Os03g0301700 (Probable protein phosphatase 2C 33) in Oryza sativa

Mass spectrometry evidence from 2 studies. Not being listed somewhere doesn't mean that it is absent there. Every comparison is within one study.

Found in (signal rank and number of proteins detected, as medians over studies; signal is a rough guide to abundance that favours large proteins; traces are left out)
- shoot (Oryza sativa with Rhizoctonia solani): no. 2900 of 4300 (1 study)
- shoot: no. 2900 of 4300 (1 study)

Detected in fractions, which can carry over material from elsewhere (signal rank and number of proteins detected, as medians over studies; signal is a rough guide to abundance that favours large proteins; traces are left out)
- leaf sheath, plasma membrane: no. 400 of 1900 (1 study)